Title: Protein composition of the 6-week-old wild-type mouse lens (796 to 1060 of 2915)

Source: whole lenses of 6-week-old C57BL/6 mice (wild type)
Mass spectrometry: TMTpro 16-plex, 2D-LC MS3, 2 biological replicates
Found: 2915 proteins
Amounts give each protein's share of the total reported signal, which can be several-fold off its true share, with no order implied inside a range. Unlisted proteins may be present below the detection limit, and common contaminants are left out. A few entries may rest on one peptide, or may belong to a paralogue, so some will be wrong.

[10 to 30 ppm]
Aak1, AP2-associated protein kinase 1 [Q3UHJ0]
Abcf1, ATP-binding cassette sub-family F member 1 [Q6P542]
Aco1, Cytoplasmic aconitate hydratase [P28271]
Acp1, Low molecular weight phosphotyrosine protein phosphatase [Q9D358]
Aimp2, Aminoacyl tRNA synthase complex-interacting multifunctional protein 2 [Q8R010]
Ak2, Adenylate kinase 2, mitochondrial [Q9WTP6]
Akr7a2, Aflatoxin B1 aldehyde reductase member 2 [Q8CG76]
Akt1, RAC-alpha serine/threonine-protein kinase [P31750]
Alad, Delta-aminolevulinic acid dehydratase [P10518]
Aldh2, Aldehyde dehydrogenase, mitochondrial [P47738]
Alg2, Alpha-1,3/1,6-mannosyltransferase ALG2 [Q9DBE8]
Ank3, Ankyrin-3 [G5E8K5]
Ap2a2, AP-2 complex subunit alpha-2 [P17427]
Ap3d1, AP-3 complex subunit delta-1 [O54774]
Aqp5, Aquaporin-5 [Q9WTY4]
Arf6, ADP-ribosylation factor 6 [P62331]
Arl2, ADP-ribosylation factor-like protein 2 [Q9D0J4]
Arl6, ADP-ribosylation factor-like protein 6 [O88848]
Arpc3, Actin-related protein 2/3 complex subunit 3 [Q9JM76]
Arpc5, Actin-related protein 2/3 complex subunit 5 [Q9CPW4]
Atp1b1, Sodium/potassium-transporting ATPase subunit beta-1 [P14094]
Atp1b3, Sodium/potassium-transporting ATPase subunit beta-3 [P97370]
Atp5f1c, ATP synthase F(1) complex subunit gamma, mitochondrial [Q91VR2]
Atp5mk, ATP synthase F(0) complex subunit k, mitochondrial [Q78IK2]
Atp5pd, ATP synthase peripheral stalk subunit d, mitochondrial [Q9DCX2]
Atp5po, ATP synthase peripheral stalk subunit OSCP, mitochondrial [Q9DB20]
Atp6v1c1, V-type proton ATPase subunit C 1 [Q9Z1G3]
Atp6v1h, V-type proton ATPase subunit H [Q8BVE3]
Bag5, BAG family molecular chaperone regulator 5 [Q8CI32]
Btf3l4, Transcription factor BTF3 homolog 4 [Q9CQH7]
Capns1, Calpain small subunit 1 [O88456]
Capza2, F-actin-capping protein subunit alpha-2 [P47754]
Cavin1, Caveolae-associated protein 1 [O54724]
Celf1, CUGBP Elav-like family member 1 [P28659]
Cnbp, CCHC-type zinc finger nucleic acid binding protein [P53996]
Cnrip1, CB1 cannabinoid receptor-interacting protein 1 [Q5M8N0]
Col18a1, Collagen alpha-1(XVIII) chain [P39061]
Copg2, Coatomer subunit gamma-2 [Q9QXK3]
Csde1, Cold shock domain-containing protein E1 [Q91W50]
Csnk2a2, Casein kinase II subunit alpha' [O54833]
Csnk2b, Casein kinase II subunit beta [P67871]
Ctps1, CTP synthase 1 [P70698]
Cul2, Cullin-2 [Q9D4H8]
Cyfip2, Cytoplasmic FMR1-interacting protein 2 [Q5SQX6]
Dctn3, Dynactin subunit 3 [Q9Z0Y1]
Dctn4, Dynactin subunit 4 [Q8CBY8]
Ddah1, N(G),N(G)-dimethylarginine dimethylaminohydrolase 1 [Q9CWS0]
Ddx17, Probable ATP-dependent RNA helicase DDX17 [Q501J6]
Ddx5, Probable ATP-dependent RNA helicase DDX5 [Q61656]
Dhx15, ATP-dependent RNA helicase DHX15 [O35286]
Dnaja1, DnaJ homolog subfamily A member 1 [P63037]
Dnajb1, DnaJ homolog subfamily B member 1 [Q9QYJ3]
Dnajb2, DnaJ homolog subfamily B member 2 [Q9QYI5]
Dnajc7, DnaJ homolog subfamily C member 7 [Q9QYI3]
Dnm2, Dynamin-2 [P39054]
Dock5, Dedicator of cytokinesis protein 5 [B2RY04]
Dpp8, Dipeptidyl peptidase 8 [Q80YA7]
Dpysl3, Dihydropyrimidinase-related protein 3 [Q62188]
Drg2, Developmentally-regulated GTP-binding protein 2 [Q9QXB9]
Dtd2, D-aminoacyl-tRNA deacylase 2 [Q8BHA3]
Dync1i1, Cytoplasmic dynein 1 intermediate chain 1 [O88485]
Dync1i2, Cytoplasmic dynein 1 intermediate chain 2 [O88487]
Dync1li2, Cytoplasmic dynein 1 light intermediate chain 2 [Q6PDL0]
Eci1, Enoyl-CoA delta isomerase 1, mitochondrial [P42125]
Eftud2, 116 kDa U5 small nuclear ribonucleoprotein component [O08810]
Eif1, Eukaryotic translation initiation factor 1 [P48024]
Eif2b1, Translation initiation factor eIF2B subunit alpha [Q99LC8]
Eif4a3, Eukaryotic initiation factor 4A-III [Q91VC3]
Eif4b, Eukaryotic translation initiation factor 4B [Q8BGD9]
Eif4g3, Eukaryotic translation initiation factor 4 gamma 3 [Q80XI3]
Elp1, Elongator complex protein 1 [Q7TT37]
Emc8, ER membrane protein complex subunit 8 [O70378]
Etfa, Electron transfer flavoprotein subunit alpha, mitochondrial [Q99LC5]
Etfb, Electron transfer flavoprotein subunit beta [Q9DCW4]
Fbl, rRNA 2'-O-methyltransferase fibrillarin [P35550]
Fermt2, Fermitin family homolog 2 [Q8CIB5]
Fis1, Mitochondrial fission 1 protein [Q9CQ92]
Fkbp1a, Peptidyl-prolyl cis-trans isomerase FKBP1A [P26883]
Fn1, Fibronectin [P11276]
Fn3k, Fructosamine-3-kinase [Q9ER35]
Fubp1, Far upstream element-binding protein 1 [Q91WJ8]
G3bp1, Ras GTPase-activating protein-binding protein 1 [P97855]
G3bp2, Ras GTPase-activating protein-binding protein 2 [P97379]
Gabarapl1, Gamma-aminobutyric acid receptor-associated protein-like 1 [Q8R3R8]
Galk1, Galactokinase [Q9R0N0]
Gfus, GDP-L-fucose synthase [P23591]
Glg1, Golgi apparatus protein 1 [Q61543]
Gls, Glutaminase kidney isoform, mitochondrial [D3Z7P3]
Glud1, Glutamate dehydrogenase 1, mitochondrial [P26443]
Gnb2, Guanine nucleotide-binding protein G(I)/G(S)/G(T) subunit beta-2 [P62880]
Gpm6b, Neuronal membrane glycoprotein M6-b [P35803]
Gsto1, Glutathione S-transferase omega-1 [O09131]
Gtpbp1, GTP-binding protein 1 [O08582]
Gys1, Glycogen [starch] synthase, muscle [Q9Z1E4]
H1-2, Histone H1.2 [P15864]
H2ac20, Histone H2A type 2-C [Q64523]
H2bc21, Histone H2B type 2-E [Q64524]
Hadh, Hydroxyacyl-coenzyme A dehydrogenase, mitochondrial [Q61425]
Hadhb, Trifunctional enzyme subunit beta, mitochondrial [Q99JY0]
Hagh, Hydroxyacylglutathione hydrolase, mitochondrial [Q99KB8]
Hbs1l, HBS1-like protein [Q69ZS7]
Hdgf, Hepatoma-derived growth factor [P51859]
Hebp2, Heme-binding protein 2 [Q9WU63]
Hlcs, Biotin--protein ligase [Q920N2]
Hmga1, High mobility group protein HMG-I/HMG-Y [P17095]
Hmgb2, High mobility group protein B2 [P30681]
Hmgb3, High mobility group protein B3 [O54879]
Hnrnpa0, Heterogeneous nuclear ribonucleoprotein A0 [Q9CX86]
Hspbp1, Hsp70-binding protein 1 [Q99P31]
Hsph1, Heat shock protein 105 kDa [Q61699]
Huwe1, E3 ubiquitin-protein ligase HUWE1 [Q7TMY8]
Igfbp7, Insulin-like growth factor-binding protein 7 [Q61581]
Ilk, Scaffold protein ILK [O55222]
Immt, MICOS complex subunit Mic60 [Q8CAQ8]
Impa1, Inositol monophosphatase 1 [O55023]
Ipo8, Importin-8 [Q7TMY7]
Ipo9, Importin-9 [Q91YE6]
Ist1, IST1 homolog [Q9CX00]
Itgb1, Integrin beta-1 [P09055]
Kctd12, BTB/POZ domain-containing protein KCTD12 [Q6WVG3]
Kpna3, Importin subunit alpha-4 [O35344]
Lama1, Laminin subunit alpha-1 [P19137]
Lancl1, Glutathione S-transferase LANCL1 [O89112]
Larp1, La-related protein 1 [Q6ZQ58]
Lasp1, LIM and SH3 domain protein 1 [Q61792]
Lrpap1, Alpha-2-macroglobulin receptor-associated protein [P55302]
Lrpprc, Leucine-rich PPR motif-containing protein, mitochondrial [Q6PB66]
Lrrc59, Leucine-rich repeat-containing protein 59 [Q922Q8]
Lypla1, Acyl-protein thioesterase 1 [P97823]
Lypla2, Acyl-protein thioesterase 2 [Q9WTL7]
Maged1, Melanoma-associated antigen D1 [Q9QYH6]
Man2c1, Alpha-mannosidase 2C1 [Q91W89]
Map1b, Microtubule-associated protein 1B [P14873]
Map2k1, Dual specificity mitogen-activated protein kinase kinase 1 [P31938]
Map2k2, Dual specificity mitogen-activated protein kinase kinase 2 [Q63932]
Metap2, Methionine aminopeptidase 2 [O08663]
Mlec, Malectin [Q6ZQI3]
Mob1b, MOB kinase activator 1B [Q8BPB0]
Mpst, 3-mercaptopyruvate sulfurtransferase [Q99J99]
Mthfd1, C-1-tetrahydrofolate synthase, cytoplasmic [Q922D8]
Mtmr9, Myotubularin-related protein 9 [Q9Z2D0]
Mtor, Serine/threonine-protein kinase mTOR [Q9JLN9]
Ndufa9, NADH dehydrogenase [ubiquinone] 1 alpha subcomplex subunit 9, mitochondrial [Q9DC69]
Ndufc2, NADH dehydrogenase [ubiquinone] 1 subunit C2 [Q9CQ54]
Necap2, Adaptin ear-binding coat-associated protein 2 [Q9D1J1]
Nedd8, Ubiquitin-like protein NEDD8 [P29595]
Nop58, Nucleolar protein 58 [Q6DFW4]
Nploc4, Nuclear protein localization protein 4 homolog [P60670]
Npm1, Nucleophosmin [Q61937]
Nsf, Vesicle-fusing ATPase [P46460]
Nt5dc2, 5'-nucleotidase domain containing 2 [A0A2I3BR81]
Nudt2, Bis(5'-nucleosyl)-tetraphosphatase [asymmetrical] [P56380]
Nudt21, Cleavage and polyadenylation specificity factor subunit 5 [Q9CQF3]
Nup93, Nuclear pore complex protein Nup93 [Q8BJ71]
Ogdh, 2-oxoglutarate dehydrogenase complex component E1 [Q60597]
Palm, Paralemmin-1 [Q9Z0P4]
Pals2, Protein PALS2 [Q9JLB0]
Pcyox1, Prenylcysteine oxidase 1 [Q9CQF9]
Pdap1, 28 kDa heat- and acid-stable phosphoprotein [Q3UHX2]
Pdhb, Pyruvate dehydrogenase E1 component subunit beta, mitochondrial [Q9D051]
Pelo, Protein pelota homolog [Q80X73]
Pepd, Xaa-Pro dipeptidase [Q11136]
Pfdn2, Prefoldin subunit 2 [O70591]
Pgm3, Phosphoacetylglucosamine mutase [Q9CYR6]
Phb2, Prohibitin-2 [O35129]
Pin1, Peptidyl-prolyl cis-trans isomerase NIMA-interacting 1 [Q9QUR7]
Pip5kl1, Phosphatidylinositol 4-phosphate 5-kinase-like protein 1 [Q6U7H8]
Pitpnb, Phosphatidylinositol transfer protein beta isoform [P53811]
Pls3, Plastin-3 [Q99K51]
Ppcs, Phosphopantothenate--cysteine ligase [Q8VDG5]
Ppip5k2, Inositol hexakisphosphate and diphosphoinositol-pentakisphosphate kinase 2 [Q6ZQB6]
Ppme1, Protein phosphatase methylesterase 1 [Q8BVQ5]
Ppp1ca, Serine/threonine-protein phosphatase PP1-alpha catalytic subunit [P62137]
Ppp1cb, Serine/threonine-protein phosphatase PP1-beta catalytic subunit [P62141]
Ppp5c, Serine/threonine-protein phosphatase 5 [Q60676]
Ppp6c, Serine/threonine-protein phosphatase 6 catalytic subunit [Q9CQR6]
Prelid1, PRELI domain-containing protein 1, mitochondrial [Q8R107]
Prkaa2, 5'-AMP-activated protein kinase catalytic subunit alpha-2 [Q8BRK8]
Prkag1, 5'-AMP-activated protein kinase subunit gamma-1 [O54950]
Prkcd, Protein kinase C delta type [P28867]
Prpf8, Pre-mRNA-processing-splicing factor 8 [Q99PV0]
Psip1, PC4 and SFRS1-interacting protein [Q99JF8]
Psmd4, 26S proteasome non-ATPase regulatory subunit 4 [O35226]
Psme2, Proteasome activator complex subunit 2 [P97372]
Purb, Transcriptional regulator protein Pur-beta [O35295]
Pycr3, Pyrroline-5-carboxylate reductase 3 [Q9DCC4]
QNG1, Queuosine 5'-phosphate N-glycosylase/hydrolase [G3X8U3]
Rab5a, Ras-related protein Rab-5A [Q9CQD1]
Rab5c, Ras-related protein Rab-5C [P35278]
Rab6a, Ras-related protein Rab-6A [P35279]
Rai14, Ankycorbin [Q9EP71]
Rangap1, Ran GTPase-activating protein 1 [P46061]
Rap1gds1, Rap1 GTPase-GDP dissociation stimulator 1 [E9Q912]
Rbbp4, Histone-binding protein RBBP4 [Q60972]
Rheb, GTP-binding protein Rheb [Q921J2]
Rpl34, Large ribosomal subunit protein eL34 [Q9D1R9]
Rpl36, Large ribosomal subunit protein eL36 [P47964]
Rpn2, Dolichyl-diphosphooligosaccharide--protein glycosyltransferase subunit 2 [Q9DBG6]
Rps27l, Small ribosomal subunit protein eS27-like [Q6ZWY3]
Rps28, Small ribosomal subunit protein eS28 [P62858]
Rps29, Small ribosomal subunit protein uS14 [P62274]
Rsu1, Ras suppressor protein 1 [Q01730]
RTRAF, RNA transcription, translation and transport factor protein [Q9CQE8]
Rufy3, Protein RUFY3 [Q9D394]
Ruvbl1, RuvB-like 1 [P60122]
Ruvbl2, RuvB-like 2 [Q9WTM5]
Sar1b, Small COPII coat GTPase SAR1B [Q9CQC9]
Scfd1, Sec1 family domain-containing protein 1 [Q8BRF7]
Scp2, Sterol carrier protein 2 [P32020]
Scrn2, Secernin-2 [Q8VCA8]
Sdha, Succinate dehydrogenase [ubiquinone] flavoprotein subunit, mitochondrial [Q8K2B3]
Sec13, Protein SEC13 homolog [Q9D1M0]
Sec23a, Protein transport protein Sec23A [Q01405]
Sesn1, Sestrin-1 [P58006]
Setd3, Actin-histidine N-methyltransferase [Q91WC0]
Sf3b3, Splicing factor 3B subunit 3 [Q921M3]
Sfrp1, Secreted frizzled-related protein 1 [Q8C4U3]
Sh3glb1, Endophilin-B1 [Q9JK48]
Shc1, SHC-transforming protein 1 [P98083]
Slc25a11, Mitochondrial 2-oxoglutarate/malate carrier protein [Q9CR62]
Snrnp200, U5 small nuclear ribonucleoprotein 200 kDa helicase [Q6P4T2]
Snu13, NHP2-like protein 1 [Q9D0T1]
Snx18, Sorting nexin-18 [Q91ZR2]
Sod2, Superoxide dismutase [Mn], mitochondrial [P09671]
Sord, Sorbitol dehydrogenase [Q64442]
Spart, Spartin [Q8R1X6]
Srp72, Signal recognition particle subunit SRP72 [F8VQC1]
Stambpl1, AMSH-like protease [Q76N33]
Stk39, STE20/SPS1-related proline-alanine-rich protein kinase [Q9Z1W9]
Stub1, E3 ubiquitin-protein ligase CHIP [Q9WUD1]
Sumo2, Small ubiquitin-related modifier 2 [P61957]
Supt5h, Transcription elongation factor SPT5 [O55201]
Surf4, Surfeit locus protein 4 [Q64310]
Tagln, Transgelin [P37804]
Tagln2, Transgelin-2 [Q9WVA4]
Tecr, Very-long-chain enoyl-CoA reductase [Q9CY27]
Tfg, TFG protein [Q9Z1A1]
Tmed7, Transmembrane p24 trafficking protein 7 [D3YZZ5]
Tnpo1, Transportin-1 [Q8BFY9]
Tnpo2, Transportin-2 [Q99LG2]
Tom1, Target of Myb1 membrane trafficking protein [O88746]
Tpd52, Tumor protein D52 [Q62393]
Tpm2, Tropomyosin beta chain [P58774]
Tpm4, Tropomyosin alpha-4 chain [Q6IRU2]
Trappc4, Trafficking protein particle complex subunit 4 [Q9ES56]
Ttll12, Tubulin--tyrosine ligase-like protein 12 [Q3UDE2]
Txnl4a, Thioredoxin-like protein 4A [P83877]
Txnrd1, Thioredoxin reductase 1, cytoplasmic [Q9JMH6]
Uba5, Ubiquitin-like modifier-activating enzyme 5 [Q8VE47]
Uba6, Ubiquitin-like modifier-activating enzyme 6 [Q8C7R4]
Ube2z, Ubiquitin-conjugating enzyme E2 Z [Q3UE37]
Ubxn1, UBX domain-containing protein 1 [Q922Y1]
Uggt1, UDP-glucose:glycoprotein glucosyltransferase 1 [Q6P5E4]
Umps, Uridine 5'-monophosphate synthase [P13439]
Upf1, Regulator of nonsense transcripts 1 [Q9EPU0]
Uqcrc1, Cytochrome b-c1 complex subunit 1, mitochondrial [Q9CZ13]
Uqcrc2, Cytochrome b-c1 complex subunit 2, mitochondrial [Q9DB77]
Uqcrq, Cytochrome b-c1 complex subunit 8 [Q9CQ69]
Usp10, Ubiquitin carboxyl-terminal hydrolase 10 [P52479]
Usp4, Ubiquitin carboxyl-terminal hydrolase 4 [P35123]
Vapa, Vesicle-associated membrane protein-associated protein A [Q9WV55]
Vps25, Vacuolar protein-sorting-associated protein 25 [Q9CQ80]
Washc4, WASH complex subunit 4 [Q3UMB9]
Wdr77, Methylosome protein WDR77 [Q99J09]
Ywhab, 14-3-3 protein beta/alpha [Q9CQV8]